**Streptomyces coelicolor SCO5973 (Putative phosphatase)**

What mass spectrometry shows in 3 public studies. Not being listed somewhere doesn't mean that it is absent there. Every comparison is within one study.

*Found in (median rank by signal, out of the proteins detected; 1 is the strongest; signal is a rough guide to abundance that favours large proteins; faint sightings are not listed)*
- cultured cells	rank 900 of 1800 (2 studies, 780 to 1000)

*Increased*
- strain 2H1I vs wild type [Streptomyces coelicolor colonies grown on SFM agar]: 4.8-fold (n=3)
- strain 9H1A vs wild type [Streptomyces coelicolor colonies grown on SFM agar]: 7.9-fold (n=3)

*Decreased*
- 65 h vs 33 h after inoculation (after vs before phosphate depletion) [mycelium of Streptomyces coelicolor M1152 from batch fermentations]: 2.5-fold (n=3)